== KAT2A (Histone acetyltransferase KAT2A), Homo sapiens ==

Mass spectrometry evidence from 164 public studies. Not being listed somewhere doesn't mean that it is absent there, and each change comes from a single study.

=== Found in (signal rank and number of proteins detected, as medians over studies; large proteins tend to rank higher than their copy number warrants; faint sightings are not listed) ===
- femoral artery; #190 of 3600 (1 study)
- SK-MEL-2 cells; #640 of 6600 (1 study)
- IMR-90 cells; #840 of 7500 (1 study)
- glioma stem cells; #900 of 7000 (1 study)
- hCMEC/D3 cells; #630 of 3200 (1 study)
- D283 Med cells; #2400 of 9600 (1 study)
- DAOY cells; #2700 of 7000 (1 study)
- HLE-B3 cells; #2300 of 4600 (1 study)
- HEL cells; #2700 of 5500 (1 study)
- NALM-6 cells; #3500 of 8100 (1 study)
- prostate cancer cells; #3800 of 9600 (1 study)
- placenta barrier model; #3300 of 7200 (1 study)
- BLM cells; #3500 of 7700 (1 study)
- RC-K8 cells; #3600 of 7800 (1 study)
- cancer cell lines; #3400 of 7300 (1 study)
- K562 cells; #3600 of 7900 (4 studies, 3200 to 5100)
- SNU-C5 cells (Homo sapiens with Escherichia coli); #4000 of 9100 (1 study)
- osteoblasts; #3500 of 7100 (1 study)
- LS180 cells; #4400 of 11000 (1 study)
- SNU-C5 cells; #3800 of 8000 (1 study)
- MIA PaCa-2 cells; #4000 of 8600 (1 study)
- SH-SY5Y cells; #4200 of 9000 (6 studies, 2400 to 6300)
- A375 cells; #3700 of 7000 (4 studies, 3500 to 3900)
- HPAC cells; #3500 of 6100 (1 study)
- HCT116 cells; #4200 of 8700 (5 studies, 3900 to 5400)
- VCaP cells; #3800 of 7100 (1 study)
- 293T cells; #3900 of 7600 (1 study)
- MCF7 cells; #4000 of 7900 (6 studies, 1100 to 5400)
- bone marrow mesenchymal stem cells; #3800 of 7100 (1 study)
- iPSC-derived dopaminergic neurons; #4300 of 8800 (1 study)
- 293T cells (Homo sapiens with Severe acute respiratory syndrome coronavirus 2); #4000 of 7600 (1 study)
- AML cells; #3400 of 5700 (1 study)
- 22Rv1 cells; #3600 of 6100 (2 studies, 2600 to 4500)
- MEL202 R625G-DEG cells; #4100 of 7900 (1 study)
- TIG-3 cells; #3800 of 6700 (1 study)
- MAST109 cells; #4400 of 8700 (1 study)
- KCNR cells; #4400 of 8700 (1 study)
- LNCaP cells; #3800 of 6400 (4 studies, 3300 to 6000)
- HT-29 cells; #4300 of 8300 (4 studies, 340 to 6800)
- AsPC-1 cells; #3900 of 6700 (1 study)
- HEK293T cells; #4200 of 7800 (11 studies, middle half 3800 to 5000)
- trophectoderm-like cells; #4500 of 8600 (1 study)
- HFFF-TERT fibroblasts (Homo sapiens with Human betaherpesvirus 5); #3800 of 6200 (1 study)
- melanoma cells; #4200 of 7400 (1 study)
- Huh7 cells (Homo sapiens with Severe acute respiratory syndrome coronavirus 2); #4300 of 7600 (1 study)
- U2OS cells; #4400 of 8000 (5 studies, 3000 to 6800)
- SK-MEL-147 cells; #4400 of 8000 (1 study)
- Merkel cell carcinoma xenograft tumor (Homo sapiens with Mus musculus); #5100 of 11000 (1 study)
- iPSC-derived cardiomyocytes; #5200 of 11000 (1 study)
- Panc 10.05 cells; #3700 of 5500 (1 study)
- KM12 cells; #4100 of 6700 (1 study)
- mesenchymal stem cells; #4100 of 6800 (1 study)
- RKO cells; #4300 of 7100 (4 studies, 3300 to 4900)
- Mast97 cells; #4700 of 8700 (1 study)
- embryoid bodies; #5000 of 9500 (1 study)
- HEK293 cells; #4300 of 7200 (15 studies, middle half 3700 to 4900)
- BT-20 cells; #4600 of 8100 (1 study)
- SK-MEL-28 cells; #5300 of 11000 (1 study)
- CD4+ T cells; #4500 of 7700 (1 study)
- 1321N1 cells; #5300 of 11000 (1 study)
- DU145 cells; #4000 of 6000 (1 study)
- OCI-Ly1 cells; #4600 of 7900 (1 study)
- HepG2 cells; #4600 of 8000 (6 studies, 2400 to 5500)
- cultured cancer cells; #4700 of 8300 (1 study)
- embryonic stem cells; #4700 of 8300 (2 studies, 4400 to 5000)
- QBI-293 cells; #4300 of 7000 (1 study)
- SKM-1 cells; #4000 of 6000 (1 study)
- A549 cells (Homo sapiens with Influenza A virus); #4900 of 8800 (2 studies, 4300 to 5500)
- HL-60 cells; #4000 of 5700 (1 study)
- SUM159PT cells; #4500 of 7200 (1 study)
- colorectal cancer organoids; #4200 of 6400 (1 study)
- A431 cells; #4800 of 7900 (1 study)
- PLB-985 cells; #4100 of 5900 (1 study)
- hESC-derived organoids; #4500 of 7200 (1 study)
- giant cell tumor of bone cells; #4500 of 7000 (1 study)
- gastric cancer cell lines; #4700 of 7500 (1 study)
- osteosarcoma cells; #4600 of 7100 (1 study)
- colon cancer cells; #4200 of 6100 (1 study)
- GAMG cells; #4700 of 7400 (1 study)
- SW480 cells; #4900 of 7900 (3 studies, 4500 to 5300)
- HAP1 cells; #4700 of 7200 (3 studies, 2000 to 5300)
- GP2d cells; #4300 of 6200 (1 study)
- NB1 cells; #4500 of 6700 (1 study)
- fibroblasts; #4800 of 7600 (1 study)
- induced pluripotent stem cells; #4900 of 8000 (3 studies, 3700 to 5100)
- Huh7 cells; #4800 of 7600 (3 studies, 4200 to 5100)
- iPSC-derived neurons; #5000 of 8200 (2 studies, 4400 to 5600)
- SW1463 cells; #5200 of 8600 (1 study)
- SEM cells; #5000 of 8100 (1 study)
- K029A cells; #4600 of 6600 (1 study)
- mesangial cells; #4700 of 6800 (1 study)
- Flp-In T-REx 293 cells; #5200 of 8300 (1 study)
- SW620 cells; #5100 of 7900 (1 study)
- KYSE-270 cells; #5300 of 8300 (1 study)
- KBM-7 cells; #5100 of 7500 (1 study)
- MDA-MB-231 cells; #5700 of 9400 (1 study)
- MOLM-13 cells; #5200 of 7600 (2 studies, 4100 to 6300)
- HaCaT cells; #5500 of 8400 (1 study)
- T-ALL cells; #5200 of 7500 (1 study)
- NCI-H1975 cells; #5400 of 7900 (1 study)
- JJN-3 cells; #5600 of 8400 (1 study)
- PANC-1 cells; #5600 of 8400 (1 study)
- HT-1080 cells; #5700 of 8500 (2 studies, 5600 to 5700)
- HMC3 cells; #5600 of 8200 (1 study)
- MDA-MB-468 cells; #6400 of 11000 (1 study)
- A549 cells; #5900 of 8700 (4 studies, 3100 to 6600)
- PSN1 cells; #6000 of 8900 (1 study)
- NCI-H660 cells; #6100 of 9500 (1 study)

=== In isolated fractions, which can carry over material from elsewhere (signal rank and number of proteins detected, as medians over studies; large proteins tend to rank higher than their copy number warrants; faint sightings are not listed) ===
- IMR-90 cells, insoluble fraction; #2100 of 7300 (1 study)

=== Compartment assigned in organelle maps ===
- nucleus; NCI-H1975 cells, NCI-H2009 cells, NCI-H727 cells, Flp-In 293 cells, HEK293 cells, iNeurons
- high-density nucleosol, including ribosome; HCC827 cells, MCF7 cells, U251 cells

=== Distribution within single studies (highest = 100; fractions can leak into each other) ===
- thyroid cancer cells 100, esophagus cancer cell lines 57, soft tissue cancer cell lines 56, endometrium cancer cell lines 55, down to pleura cancer cell lines 32
- HCC2157 cells 100, HCC1599 cells 95, MDA-MB-453 cells 74, MDA-MB-468 cells 66, down to SUM185PE cells 57
- RPE1 cells 100, HEK293T cells 87, HCT116 cells 57, U2OS cells 46
- BLM cells 100, SK-MEL-2 cells 65, SK-MEL-147 cells 60, A431 cells 49, down to LPS141 cells 16
- fractions of neural stem cells: nucleus 100, whole 34, cytosol 21

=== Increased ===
- 22Rv1 prostate cancer cells vs benign RWPE-1 cells, both in MEM — human 22Rv1 prostate cancer cells vs human RWPE-1 benign prostate epithelial cells — 2.1x (n=3)
- invasive carcinoma vs FOXJ1-negative epithelium — laser-microdissected epithelial cells from human fallopian tube lesions and high-grade serous carcinoma — 1.5x (n=6)
- passage 0 vs day 17 of differentiation — human induced pluripotent stem cells differentiated into keratinocytes in culture — 1.5x (n=5)
- day 5 vs day 0 of doxycycline-induced NGN3 differentiation — human NGN3-inducible iPSC-derived neurons (NGN3m line) differentiated in culture — 2.2x (n=3)
- day 5 vs day 3 of doxycycline-induced NGN3 differentiation — human NGN3-inducible iPSC-derived neurons (NGN3m line) differentiated in culture — 1.6x (n=3)
- day 4 of differentiation vs day 0 iPSCs — human Ff-I01 iPSCs differentiated into hepatocyte-like cells in 2D culture — 1.9x (n=2)
- day 7 of differentiation vs day 0 iPSCs — human Ff-I01 iPSCs differentiated into hepatocyte-like cells in 2D culture — 2.2x (n=3)
- day 9 of differentiation vs day 0 iPSCs — human Ff-I01 iPSCs differentiated into hepatocyte-like cells in 2D culture — 2.1x (n=3)
- day 11 of differentiation vs day 0 iPSCs — human Ff-I01 iPSCs differentiated into hepatocyte-like cells in 2D culture — 2.1x (n=3)
- day 13 of differentiation vs day 0 iPSCs — human Ff-I01 iPSCs differentiated into hepatocyte-like cells in 2D culture — 1.6x (n=3)
- chronic BRAF-inhibitor resistant vs parental, both DMSO-treated — human K029A melanoma cells — 1.7x (n=3)
- LNCaP prostate cancer cells vs benign RWPE-1 cells, both in MEM — human LNCaP prostate cancer cells vs human RWPE-1 benign prostate epithelial cells — 4.7x (n=3)
- large cell neuroendocrine carcinoma vs adenocarcinoma — early-stage non-small cell lung cancer tumours — 1.4x (n=10)

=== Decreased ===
- EBV infection (14 days) vs uninfected — primary B cells isolated from human peripheral blood and cultured — 1.3x (n=3)
- gefitinib-resistant HCC827/GR vs parental HCC827 — human HCC827 lung adenocarcinoma cells — 11x (n=3)
- BRG1 knockout after 8 months vs early time point — human HCT116 colorectal cancer cells — 2.2x (n=2)
- ATP5F1B knockout vs wild type — human HEK293 cells — 1.7x (n=3)
- chronic heat stress 39 °C for 4 days vs 37 °C, Hsp90α knockout — human HEK293T cells — 1.7x (n=3)
- NDUFB10 knockout vs wild type — human HEK293T cells — 1.8x (n=3)
- MG132 vs DMSO in cysteine-free medium — human HEK293T cells — 1.5x (n=4)
- Inflachromene (5 days) vs untreated — proliferative early-passage human IMR90 lung fibroblasts — 1.7x (n=3)
- serum starvation (0.01% FBS, 1 day) vs complete medium — proliferative early-passage human IMR90 lung fibroblasts — 1.5x (n=3)
- Ngn2-induced neurons (18 days) vs hiPSCs — human hiPSC-derived Ngn2-induced neurons vs human hiPSCs — 2.7x (n=2)
- day 2 vs day 0 of neuronal differentiation — H9 human embryonic stem cells differentiating into induced neurons by NGN2 induction — 1.4x (n=2)
- day 4 vs day 0 of neuronal differentiation — H9 human embryonic stem cells differentiating into induced neurons by NGN2 induction — 1.3x (n=2)
- day 6 vs day 0 of neuronal differentiation — H9 human embryonic stem cells differentiating into induced neurons by NGN2 induction — 1.4x (n=2)
- apical-out suspension culture vs Matrigel culture, both in differentiation medium for 6 days — human jejunal enteroids derived from adult stem cells — quantified only in Matrigel enteroids (n=4)
- 10 nM R1881 vs ethanol vehicle — human LNCaP cells grown in charcoal-stripped serum medium — 2.4x (n=3)
- palbociclib (7 days) vs DMSO, in serum-containing medium — human MDA-MB-231 breast cancer cells — 1.4x (n=2)
- RMC-7977 (168 h) vs DMSO — human PANC-1 pancreatic cancer cells — 1.9x (n=3)
- temozolomide for 6 days vs untreated — human U251 glioblastoma cells under continuous temozolomide treatment — quantified only in Day 0 (n=5)
- 1 nM R1881 for 28 h vs DMSO — human VCaP prostate cancer cells after 2 days in hormone-deprived medium — 1.7x (n=3)

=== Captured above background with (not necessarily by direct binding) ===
- base-edited endogenous p53-BirA* fusion vs uncut T2A-BirA* cells (no guide RNA) — streptavidin pull-downs from human HCT116 cells — quantified only in p53-BirA* fusion (n=3)
- anti-IGF2BP3 pull-down vs control IgG, tunicamycin — anti-IGF2BP3 or control IgG immunoprecipitates from human HCT116 cells — 17x (n=3)
- anti-IGF2BP3 pull-down with RNase wash vs control IgG, DMSO vehicle — anti-IGF2BP3 or control IgG immunoprecipitates from human HCT116 cells — 30x (n=3)
- MCP-HSF1-VIRF2 pull-down vs unfused MCP pull-down — anti-FLAG pull-downs from human HEK293T cells expressing dCas9 and a CXCR4-targeting gRNA — quantified only in HSF1-VIRF2 (n=4)
- MCP-VIRF2-HSF1 pull-down vs unfused MCP pull-down — anti-FLAG pull-downs from human HEK293T cells expressing dCas9 and a CXCR4-targeting gRNA — quantified only in VIRF2-HSF1 (n=4)
- MCP-MLLx3-HSF1 pull-down vs unfused MCP pull-down — anti-FLAG pull-downs from human HEK293T cells expressing dCas9 and a CXCR4-targeting gRNA — quantified only in MLLx3-HSF1 (n=4)
- MCP-BEL1-VP16x2 pull-down vs unfused MCP pull-down — anti-FLAG pull-downs from human HEK293T cells expressing dCas9 and a CXCR4-targeting gRNA — quantified only in BEL1-VP16x2 (n=4); this study has 3 more such comparisons
- TurboID-TRIM52 pull-down vs TurboID-EGFP pull-down, both untreated — streptavidin pull-downs of biotinylated proteins from human RKO cells expressing TurboID-TRIM52 vs streptavidin pull-downs of biotinylated proteins from human RKO cells expressing TurboID-EGFP — quantified only in TRIM52 untreated (n=3)
- TurboID-TRIM52 pull-down vs TurboID-EGFP pull-down, both with epoxomicin — streptavidin pull-downs of biotinylated proteins from human RKO cells expressing TurboID-TRIM52 vs streptavidin pull-downs of biotinylated proteins from human RKO cells expressing TurboID-EGFP — 5.5x (n=3)
- TurboID-Δ133p53β pull-down vs TurboID alone — streptavidin pull-downs from human U2OS Flp-In T-REx cells expressing TurboID fusions, induced with tetracycline for 24 h — quantified only in Δ133p53β (n=3)

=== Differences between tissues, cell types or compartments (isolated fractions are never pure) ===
- nucleus vs cytosol, resting cells — Homo sapiens CD4+ T cells — 5.9x higher (n=3)
- nuclear fraction vs cytoplasmic fraction — Homo sapiens HEK293F cells — quantified only in nucleus input (n=4)
- HT-29 cells vs iPSCs — Homo sapiens — 1.3x higher (n=3)
- nucleus vs whole cell input — human neural stem cells — 2.7x higher (n=4)
- nucleus vs cytosol — human neural stem cells — 4.1x higher (n=4)